## LOC100488106 (Peptidyl-prolyl cis-trans isomerase), Xenopus tropicalis

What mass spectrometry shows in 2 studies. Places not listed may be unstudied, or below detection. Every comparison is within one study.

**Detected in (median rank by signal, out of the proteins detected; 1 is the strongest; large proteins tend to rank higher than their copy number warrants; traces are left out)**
* toe tip  no. 220 of 2300 (1 study)
* stratum corneum  no. 81 of 290 (1 study)
* back skin  no. 350 of 2100 (1 study)
* toe tip with claw  no. 490 of 2100 (1 study)

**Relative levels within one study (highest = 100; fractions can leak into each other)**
* toe tip 100, back skin 68, toe tip with claw 40